FHOD3 (formin homology 2 domain containing 3) in Sus scrofa

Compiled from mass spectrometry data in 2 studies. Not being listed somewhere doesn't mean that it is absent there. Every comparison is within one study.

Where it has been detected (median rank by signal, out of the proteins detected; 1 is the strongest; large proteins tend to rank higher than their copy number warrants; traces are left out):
  right ventricle	no. 990 of 5000 (1 study)
  left atrium	no. 1100 of 5200 (1 study)
  left ventricle	no. 1300 of 5000 (1 study)
  right atrium	no. 1400 of 5200 (1 study)
  heart left ventricle	no. 1600 of 3500 (1 study)